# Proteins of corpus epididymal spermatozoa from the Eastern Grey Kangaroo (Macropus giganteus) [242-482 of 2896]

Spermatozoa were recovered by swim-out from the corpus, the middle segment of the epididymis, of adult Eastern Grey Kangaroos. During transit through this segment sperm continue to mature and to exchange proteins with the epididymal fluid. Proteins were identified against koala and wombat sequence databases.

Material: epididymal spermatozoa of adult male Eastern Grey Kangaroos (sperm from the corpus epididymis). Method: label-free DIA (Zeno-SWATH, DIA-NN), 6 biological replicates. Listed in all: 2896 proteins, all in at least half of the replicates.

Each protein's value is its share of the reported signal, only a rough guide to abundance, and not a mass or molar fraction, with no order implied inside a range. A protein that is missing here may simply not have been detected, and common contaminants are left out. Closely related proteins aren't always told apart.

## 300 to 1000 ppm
gene_name,protein,organism
A0A4X2K303,Dynamin-type G domain-containing protein,Vombatus ursinus
A0A4X2KYF7,Fructose-bisphosphate aldolase,Vombatus ursinus
ABHD11,sn-1-specific diacylglycerol lipase ABHD11,Phascolarctos cinereus
ACADS,"Short-chain specific acyl-CoA dehydrogenase, mitochondrial",Phascolarctos cinereus
ACADVL,"Very long-chain specific acyl-CoA dehydrogenase, mitochondrial",Vombatus ursinus
ACLY,ATP-citrate synthase,Vombatus ursinus
ACPP,acid phosphatase,Phascolarctos cinereus
ACSL1,Long-chain-fatty-acid--CoA ligase,Vombatus ursinus
AGPAT3,Phospholipid/glycerol acyltransferase domain-containing protein,Vombatus ursinus
AKR1B1,aldose reductase,Vombatus ursinus
ALDH4A1,Multifunctional fusion protein,Vombatus ursinus
ALDH5A1,Succinate-semialdehyde dehydrogenase,Vombatus ursinus
ALDH7A1,Alpha-aminoadipic semialdehyde dehydrogenase,Vombatus ursinus
ALDH9A1,4-trimethylaminobutyraldehyde dehydrogenase,Phascolarctos cinereus
ANXA11,Annexin,Phascolarctos cinereus
ANXA13,Annexin,Vombatus ursinus
ANXA2,Annexin,Phascolarctos cinereus
ANXA7,Annexin,Vombatus ursinus
APMAP,Adipocyte plasma membrane-associated protein,Vombatus ursinus
APOA4,Apolipoprotein A-IV,Vombatus ursinus
ARF1,,Vombatus ursinus
ARL8A,ARF like GTPase 8A,Vombatus ursinus
ARL8B,ADP-ribosylation factor-like protein 8B,Vombatus ursinus
ASAH1,Acid ceramidase,Phascolarctos cinereus
ATP1A1,Sodium/potassium-transporting ATPase subunit alpha,Vombatus ursinus
ATP1B3,Sodium/potassium-transporting ATPase subunit beta,Vombatus ursinus
ATP5D,"ATP synthase F(1) complex subunit delta, mitochondrial",Phascolarctos cinereus
ATP5F1E,ATP synthase F1 subunit epsilon,Vombatus ursinus
ATP6V1A,V-type proton ATPase catalytic subunit A,Vombatus ursinus
AUH,"Methylglutaconyl-CoA hydratase, mitochondrial",Phascolarctos cinereus
BANF1,Barrier-to-autointegration factor,Phascolarctos cinereus
BCAP31,B-cell receptor-associated protein,Vombatus ursinus
BCS1L,Mitochondrial chaperone BCS1,Vombatus ursinus
CANX,Calnexin,Phascolarctos cinereus
CAP1,Adenylyl cyclase-associated protein,Vombatus ursinus
CAPZB,F-actin-capping protein subunit beta,Phascolarctos cinereus
CBS,Cystathionine beta-synthase,Phascolarctos cinereus
CCT2,T-complex protein 1 subunit beta,Vombatus ursinus
CCT4,T-complex protein 1 subunit delta,Phascolarctos cinereus
CCT5,T-complex protein 1 subunit epsilon,Phascolarctos cinereus
CCT6A,Chaperonin containing TCP1 subunit 6B,Vombatus ursinus
CCT7,T-complex protein 1 subunit eta,Phascolarctos cinereus
CCT8,T-complex protein 1 subunit theta,Vombatus ursinus
CFAP20,Cilia and flagella associated protein 20,Vombatus ursinus
CFL1,Cofilin 1,Vombatus ursinus
CHDH,Choline dehydrogenase,Vombatus ursinus
CLIC1,Chloride intracellular channel protein,Phascolarctos cinereus
CLTC,Clathrin heavy chain,Vombatus ursinus
CMPK1,UMP-CMP kinase,Vombatus ursinus
CMPK2,"UMP-CMP kinase 2, mitochondrial",Vombatus ursinus
CPT1B,"Carnitine O-palmitoyltransferase 1, muscle isoform",Vombatus ursinus
CPT2,"Carnitine O-palmitoyltransferase 2, mitochondrial",Vombatus ursinus
CSNK2A1,Casein kinase II subunit alpha,Phascolarctos cinereus
CSNK2B,Casein kinase II subunit beta,Vombatus ursinus
CTH,Cystathionine gamma-lyase,Phascolarctos cinereus
CUL3,Cullin-3,Vombatus ursinus
CUNH9orf24,Spermatid-specific manchette-related protein 1 isoform X1,Phascolarctos cinereus
CYC1,"Cytochrome c1, heme protein, mitochondrial",Vombatus ursinus
DARS,"Aspartate--tRNA ligase, cytoplasmic",Phascolarctos cinereus
DBI,Acyl-CoA-binding protein,Vombatus ursinus
DBT,Dihydrolipoamide acetyltransferase component of pyruvate dehydrogenase complex,Phascolarctos cinereus
DDOST,Dolichyl-diphosphooligosaccharide--protein glycosyltransferase 48 kDa subunit,Vombatus ursinus
DNAH12,Dynein axonemal heavy chain 12,Vombatus ursinus
DNAH17,Dynein axonemal heavy chain 17,Phascolarctos cinereus
DNAH6,"Dynein heavy chain 6, axonemal",Phascolarctos cinereus
DNAH8,Dynein axonemal heavy chain 8,Vombatus ursinus
DNAJC3,DnaJ homolog subfamily C member 3,Phascolarctos cinereus
DOP1B,DOP1 leucine zipper like protein B,Vombatus ursinus
DSTN,"Destrin, actin depolymerizing factor",Vombatus ursinus
ECI1,"Enoyl-CoA delta isomerase 1, mitochondrial",Vombatus ursinus
EEF1G,Elongation factor 1-gamma,Vombatus ursinus
EEF2,Elongation factor 2,Vombatus ursinus
EHD2,EH domain containing 2,Vombatus ursinus
ELOC,Elongin-C,Phascolarctos cinereus
ENO3,Beta-enolase,Phascolarctos cinereus
ERLEC1,Endoplasmic reticulum lectin,Phascolarctos cinereus
ERP44,Endoplasmic reticulum resident protein 44,Phascolarctos cinereus
ETFB,Electron transfer flavoprotein subunit beta,Vombatus ursinus
FDX2,"Ferredoxin-2, mitochondrial",Vombatus ursinus
FHL5,Four and a half LIM domains 5,Vombatus ursinus
FKBP4,peptidylprolyl isomerase,Vombatus ursinus
GBA,Glucosylceramidase,Phascolarctos cinereus
GDI1,Rab GDP dissociation inhibitor,Vombatus ursinus
GHITM,Growth hormone-inducible transmembrane protein,Phascolarctos cinereus
GLS,glutaminase,Phascolarctos cinereus
GNS,N-acetylglucosamine-6-sulfatase,Vombatus ursinus
GPD1,Glycerol-3-phosphate dehydrogenase [NAD(+)],Phascolarctos cinereus
GSTM3,Glutathione S-transferase,Vombatus ursinus
H2AZ2,,Vombatus ursinus
HAGH,"Hydroxyacylglutathione hydrolase, mitochondrial",Vombatus ursinus
HNRNPA3,Heterogeneous nuclear ribonucleoprotein A3,Phascolarctos cinereus
HNRNPD,Heterogeneous nuclear ribonucleoprotein D0,Phascolarctos cinereus
HSD17B11,Estradiol 17-beta-dehydrogenase 11,Phascolarctos cinereus
HSPA4L,Heat shock 70 kDa protein 4L,Vombatus ursinus
IAH1,Isoamyl acetate-hydrolyzing esterase 1 homolog,Vombatus ursinus
IDH2,Isocitrate dehydrogenase [NADP],Vombatus ursinus
ILF3,Interleukin enhancer binding factor 3,Vombatus ursinus
IMPA1,Inositol-1-monophosphatase,Phascolarctos cinereus
IQGAP1,IQ motif containing GTPase activating protein 1,Vombatus ursinus
LAP3,Cytosol aminopeptidase,Vombatus ursinus
LMAN1,"Lectin, mannose binding 1",Vombatus ursinus
LMAN2,Vesicular integral-membrane protein VIP36,Phascolarctos cinereus
LOC110193114,"Very long-chain specific acyl-CoA dehydrogenase, mitochondrial",Phascolarctos cinereus
LOC110193499,LOW QUALITY PROTEIN: ATP-binding cassette sub-family A member 3-like,Phascolarctos cinereus
LOC110206774,Pyruvate dehydrogenase E1 component subunit alpha,Phascolarctos cinereus
LOC110208894,Pantetheinase,Phascolarctos cinereus
LOC110209798,Albumin,Phascolarctos cinereus
LOC110213139,Cytochrome c,Phascolarctos cinereus
LOC110213757,Uncharacterized protein C12orf60 homolog,Phascolarctos cinereus
LOC110218028,40S ribosomal protein S4,Phascolarctos cinereus
LOC110218806,Thioredoxin,Phascolarctos cinereus
LOC110219689,D-3-phosphoglycerate dehydrogenase,Phascolarctos cinereus
LOC110220707,Fibrous sheath CABYR-binding protein-like,Phascolarctos cinereus
LOC114025710,"NADH dehydrogenase [ubiquinone] 1 alpha subcomplex subunit 10, mitochondrial",Vombatus ursinus
LOC114030441,Glycerol-3-phosphate dehydrogenase [NAD(+)],Vombatus ursinus
LOC114031428,T-complex protein 1 subunit alpha,Vombatus ursinus
LOC114033825,Armadillo repeat containing 12,Vombatus ursinus
LOC114034511,Mitochondrial dicarboxylate carrier,Vombatus ursinus
LOC114040472,Hormone-sensitive lipase,Vombatus ursinus
LOC114046127,ATP-dependent (S)-NAD(P)H-hydrate dehydratase,Vombatus ursinus
LOC114047387,Proteasome subunit beta,Vombatus ursinus
LYRM4,LYR motif containing 4,Vombatus ursinus
MAOA,Amine oxidase,Vombatus ursinus
MAOB,Amine oxidase,Vombatus ursinus
ME1,Malic enzyme,Phascolarctos cinereus
MLEC,Malectin,Vombatus ursinus
MROH2B,Maestro heat-like repeat-containing protein family member 2B isoform X1,Phascolarctos cinereus
MROH2B,Maestro heat like repeat family member 2B,Vombatus ursinus
MYH9,Myosin-10,Vombatus ursinus
MYL6,Myosin light polypeptide 6 isoform X2,Phascolarctos cinereus
NADSYN1,Glutamine-dependent NAD(+) synthetase,Phascolarctos cinereus
NAXE,NAD(P)H-hydrate epimerase,Vombatus ursinus
NDUFA2,NADH dehydrogenase [ubiquinone] 1 alpha subcomplex subunit 2,Vombatus ursinus
NDUFB3,NADH dehydrogenase [ubiquinone] 1 beta subcomplex subunit 3,Phascolarctos cinereus
NDUFB4,NADH dehydrogenase [ubiquinone] 1 beta subcomplex subunit 4,Vombatus ursinus
NDUFS1,"NADH-ubiquinone oxidoreductase 75 kDa subunit, mitochondrial",Vombatus ursinus
NDUFS2,"NADH dehydrogenase [ubiquinone] iron-sulfur protein 2, mitochondrial",Vombatus ursinus
NDUFS3,"NADH dehydrogenase [ubiquinone] iron-sulfur protein 3, mitochondrial",Vombatus ursinus
NDUFV1,"NADH dehydrogenase [ubiquinone] flavoprotein 1, mitochondrial",Vombatus ursinus
NDUFV2,"NADH dehydrogenase [ubiquinone] flavoprotein 2, mitochondrial",Phascolarctos cinereus
NEDD8,Ubiquitin-like protein NEDD8,Vombatus ursinus
NFS1,Cysteine desulfurase,Vombatus ursinus
ODF1,Outer dense fiber protein 1,Vombatus ursinus
ODF3,Outer dense fiber protein 3,Phascolarctos cinereus
OXCT1,Succinyl-CoA:3-ketoacid-coenzyme A transferase,Phascolarctos cinereus
PAFAH1B1,Platelet-activating factor acetylhydrolase IB subunit alpha,Vombatus ursinus
PDK3,Protein-serine/threonine kinase,Vombatus ursinus
PDXDC1,Pyridoxal-dependent decarboxylase domain-containing protein 1,Phascolarctos cinereus
PFKFB2,"6-phosphofructo-2-kinase/fructose-2,6-bisphosphatase 2",Phascolarctos cinereus
PGAM1,Phosphoglycerate mutase,Phascolarctos cinereus
PGD,"6-phosphogluconate dehydrogenase, decarboxylating",Phascolarctos cinereus
PGD,"6-phosphogluconate dehydrogenase, decarboxylating",Vombatus ursinus
PGM3,Phosphoacetylglucosamine mutase,Phascolarctos cinereus
PPP2R1A,Protein phosphatase 2 scaffold subunit Aalpha,Vombatus ursinus
PPP4C,Serine/threonine-protein phosphatase,Phascolarctos cinereus
PRDX1,Peroxiredoxin-1,Phascolarctos cinereus
PRDX3,"Thioredoxin-dependent peroxide reductase, mitochondrial",Phascolarctos cinereus
PRKAR1A,cAMP-dependent protein kinase type I-alpha regulatory subunit,Vombatus ursinus
PRKAR2B,cAMP-dependent protein kinase type II regulatory subunit,Vombatus ursinus
PRKCSH,Glucosidase 2 subunit beta,Vombatus ursinus
PRPS1,Ribose-phosphate pyrophosphokinase 1,Phascolarctos cinereus
PRPS2,Ribose-phosphate pyrophosphokinase 2,Vombatus ursinus
PSAT1,Phosphoserine aminotransferase,Phascolarctos cinereus
PSMA1,Proteasome subunit alpha type,Vombatus ursinus
PSMA2,Proteasome subunit alpha type,Phascolarctos cinereus
PSMA4,Proteasome subunit alpha type,Vombatus ursinus
PSMA6,Proteasome subunit alpha type,Vombatus ursinus
PSMA7,Proteasome subunit alpha type,Vombatus ursinus
PSMB1,Proteasome subunit beta,Vombatus ursinus
PSMB1,Proteasome subunit beta,Phascolarctos cinereus
PSMD13,26S proteasome non-ATPase regulatory subunit 13,Phascolarctos cinereus
PSMD5,26S proteasome non-ATPase regulatory subunit 5,Phascolarctos cinereus
PSME1,Proteasome activator complex subunit 1,Phascolarctos cinereus
RAB14,Ras-related protein Rab-14,Phascolarctos cinereus
RAB33B,small monomeric GTPase,Vombatus ursinus
RAC1,small monomeric GTPase,Phascolarctos cinereus
RARS,"Arginine--tRNA ligase, cytoplasmic",Phascolarctos cinereus
ROMO1,Reactive oxygen species modulator 1,Vombatus ursinus
RPL10A,Ribosomal protein,Vombatus ursinus
RPL12,Large ribosomal subunit protein uL11,Vombatus ursinus
RPL13,60S ribosomal protein L13,Phascolarctos cinereus
RPL15,Ribosomal protein L15,Phascolarctos cinereus
RPL18,60S ribosomal protein L18,Phascolarctos cinereus
RPL18A,60S ribosomal protein L18a,Phascolarctos cinereus
RPL27,60S ribosomal protein L27,Vombatus ursinus
RPL34,Large ribosomal subunit protein eL34,Phascolarctos cinereus
RPL4,Large ribosomal subunit protein uL4,Vombatus ursinus
RPL6,Large ribosomal subunit protein eL6,Vombatus ursinus
RPL7,Large ribosomal subunit protein uL30,Phascolarctos cinereus
RPL7A,60S ribosomal protein L7a,Phascolarctos cinereus
RPN2,Dolichyl-diphosphooligosaccharide--protein glycosyltransferase subunit 2,Vombatus ursinus
RPS11,Small ribosomal subunit protein uS17,Phascolarctos cinereus
RPS13,Small ribosomal subunit protein uS15,Vombatus ursinus
RPS15A,Small ribosomal subunit protein uS8,Phascolarctos cinereus
RPS16,Small ribosomal subunit protein uS9,Phascolarctos cinereus
RPS2,Small ribosomal subunit protein uS5,Phascolarctos cinereus
RPS20,Small ribosomal subunit protein uS10,Phascolarctos cinereus
RPS25,40S ribosomal protein S25,Vombatus ursinus
RPS26,40S ribosomal protein S26,Phascolarctos cinereus
RPS3,Small ribosomal subunit protein uS3,Phascolarctos cinereus
RPS6,40S ribosomal protein S6,Phascolarctos cinereus
RPS8,40S ribosomal protein S8,Vombatus ursinus
RPS9,Small ribosomal subunit protein uS4,Phascolarctos cinereus
RPSA,Small ribosomal subunit protein uS2,Vombatus ursinus
RRAS2,Ras-related protein R-Ras2 isoform X1,Phascolarctos cinereus
RSPH9,Radial spoke head protein 9 homolog,Phascolarctos cinereus
SAR1A,small monomeric GTPase,Phascolarctos cinereus
SCCPDH,Saccharopine dehydrogenase-like oxidoreductase,Phascolarctos cinereus
SEC11C,Signal peptidase complex catalytic subunit SEC11,Vombatus ursinus
SEPT7,Septin,Phascolarctos cinereus
SIGMAR1,Sigma non-opioid intracellular receptor 1,Vombatus ursinus
SLC25A11,Mitochondrial 2-oxoglutarate/malate carrier protein,Vombatus ursinus
SNX2,Sorting nexin-2,Vombatus ursinus
SOD1,Superoxide dismutase [Cu-Zn],Vombatus ursinus
SPATA18,Mitochondria-eating protein,Vombatus ursinus
SPCS1,Signal peptidase complex subunit 1,Phascolarctos cinereus
SPCS3,Signal peptidase complex subunit 3,Vombatus ursinus
SQOR,"Sulfide:quinone oxidoreductase, mitochondrial",Phascolarctos cinereus
ST13,ST13 Hsp70 interacting protein,Vombatus ursinus
STK3,Serine/threonine-protein kinase 3,Vombatus ursinus
STS,Steroid sulfatase,Vombatus ursinus
STT3A,Dolichyl-diphosphooligosaccharide--protein glycosyltransferase subunit STT3A,Vombatus ursinus
SUCLG1,"Succinate--CoA ligase [ADP/GDP-forming] subunit alpha, mitochondrial",Phascolarctos cinereus
SURF4,Surfeit locus protein 4,Vombatus ursinus
SYNGR2,Synaptogyrin,Vombatus ursinus
TECR,Very-long-chain enoyl-CoA reductase,Phascolarctos cinereus
TEKT2,Tektin,Phascolarctos cinereus
TEKT5,Tektin,Vombatus ursinus
TM9SF2,Transmembrane 9 superfamily member,Vombatus ursinus
TM9SF4,Transmembrane 9 superfamily member,Vombatus ursinus
TPP2,Tripeptidyl-peptidase 2,Vombatus ursinus
TRAP1,"Heat shock protein 75 kDa, mitochondrial",Vombatus ursinus
TSG101,Tumor susceptibility 101,Vombatus ursinus
UBA1,Ubiquitin-like modifier-activating enzyme 1,Phascolarctos cinereus
UQCRFS1,"Cytochrome b-c1 complex subunit Rieske, mitochondrial",Vombatus ursinus
VDAC3,Non-selective voltage-gated ion channel VDAC3,Phascolarctos cinereus
WARS1,"Tryptophan--tRNA ligase, cytoplasmic",Vombatus ursinus
WDR77,Methylosome protein WDR77,Vombatus ursinus
XPNPEP1,Xaa-Pro aminopeptidase 1,Phascolarctos cinereus
XPO7,Exportin 7,Vombatus ursinus
YWHAB,Tyrosine 3-monooxygenase/tryptophan 5-monooxygenase activation protein beta,Vombatus ursinus